# Escherichia coli uidA Beta-glucuronidase

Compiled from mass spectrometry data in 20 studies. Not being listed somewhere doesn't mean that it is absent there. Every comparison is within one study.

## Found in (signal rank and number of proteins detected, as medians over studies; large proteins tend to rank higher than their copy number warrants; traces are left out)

- cultured cells  no. 1200 of 2100 (11 studies, middle half 900 to 1400)
- cultured cells (Escherichia coli with Escherichia virus T7)  no. 1700 of 2700 (1 study)

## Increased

- ssrA deletion vs wild type, both with pMW118 vector, in Escherichia coli BW25113 cultures carrying the pMW118 vector: quantified only in ΔssrA (n=3)
- periplasmic hGH production (Hbp signal peptide) vs empty vector, in Escherichia coli W3110 Δrha cells carrying a rhamnose-inducible expression vector, grown in LB: quantified only in Hbp-hGH (n=3)
- periplasmic hGH production (PhoA signal peptide) vs empty vector, in Escherichia coli W3110 Δrha cells carrying a rhamnose-inducible expression vector, grown in LB: quantified only in PhoA-hGH (n=3)
- K4M* strain vs K4e parental strain, in engineered formatotrophic Escherichia coli K4 strains: 1.9× (n=3)
- evolved K4Me1 vs K4e parental strain, in engineered formatotrophic Escherichia coli K4 strains: 3.7× (n=3)
- evolved K4Me2 vs K4e parental strain, in engineered formatotrophic Escherichia coli K4 strains: 3.5× (n=3)
- stationary phase (22 h) vs exponential phase (3 h), in Escherichia coli BLR(DE3) cells grown in Luria Bertani broth: 5.5× (n=5)
- tolC ybjP double deletion vs wild type, stationary phase, in Escherichia coli BW25113 cells grown in Mueller Hinton broth, stationary phase: 2.9× (n=3)
- GusA plasmid transfection vs untransfected, in Giardia lamblia WBC6 trophozoites: quantified only in GusA transfected (n=9)

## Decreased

- 90 min outgrowth vs stationary phase (0 min), in Escherichia coli K-12 cells growing in LB: 3.3× (n=2)
- nitroxoline-resistant mutant M10 vs wild type, in Escherichia coli ATCC 25922 grown to early stationary phase in Mueller-Hinton broth: 3× (n=4)
- 2,2'-dipyridyl (iron chelation) vs no chelator, in tusA deletion, in Escherichia coli BW25113 cells grown anaerobically in LB with nitrate: quantified only in ΔtusA (n=3)